**ATP-binding cassette sub-family A member 13 (ABCA13) in Homo sapiens**

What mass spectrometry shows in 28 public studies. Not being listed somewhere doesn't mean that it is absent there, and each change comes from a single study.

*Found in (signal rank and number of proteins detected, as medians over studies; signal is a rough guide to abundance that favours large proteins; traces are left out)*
• dental pulp stem cells; no. 610 of 4400 (1 study)
• sputum; no. 750 of 2600 (1 study)
• bronchoalveolar lavage fluid; no. 730 of 2000 (1 study)
• esophagus; no. 1100 of 3400 (1 study)
• P12-ICHIKAWA cells; no. 1200 of 3300 (1 study)
• heart left ventricle; no. 1400 of 4000 (2 studies, 250 to 2500)
• peripheral blood AML blasts; no. 1700 of 5500 (1 study)
• skeletal muscle; no. 1700 of 5100 (1 study)
• cerebral organoids; no. 1900 of 4800 (2 studies, 720 to 3000)
• LOUCY cells; no. 1900 of 3600 (1 study)
• blood neutrophils; no. 2100 of 4400 (4 studies, 1000 to 2700)
• lymphoma cell lines; no. 3100 of 9100 (1 study)
• brain; no. 3000 of 6300 (1 study)
• occipital cortex; no. 2400 of 3800 (1 study)
• lung tumor; no. 2300 of 3400 (1 study)
• cerebellum; no. 2600 of 3900 (1 study)
• low-grade serous ovarian carcinoma cell lines; no. 3300 of 5500 (1 study)
• nasal epithelium ALI culture; no. 3000 of 4300 (1 study)
• fibroblasts; no. 4100 of 6800 (1 study)
• PANC-1 cells; no. 5000 of 8600 (1 study)
• Merkel cell carcinoma xenograft tumor (Homo sapiens with Mus musculus); no. 6000 of 11000 (1 study)
• HEK293T cells; no. 5100 of 7600 (1 study)

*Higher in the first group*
• extracellular vesicles isolated from human amniotic fluid | term vs second trimester gestation | 2.2× (n=6)
• early-stage non-small cell lung cancer tumours | squamous cell carcinoma vs adenocarcinoma | 1.3× (n=32)
• human ReNcell neural stem cells differentiated into neurons | day 8 vs day 0 of neuronal induction, 3D culture | 2.2× (n=2)
• human ReNcell neural stem cells differentiated into neurons | day 18 vs day 0 of neuronal induction, 3D culture | 2× (n=2)

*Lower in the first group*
• esophageal biopsies from humans | Barrett's esophagus vs normal esophagus | 1.6× (n=5)
• primary human nasal epithelial cells differentiated at air-liquid interface | SARS-CoV-2 infection (72 h) vs mock infection | 1.3× (n=6)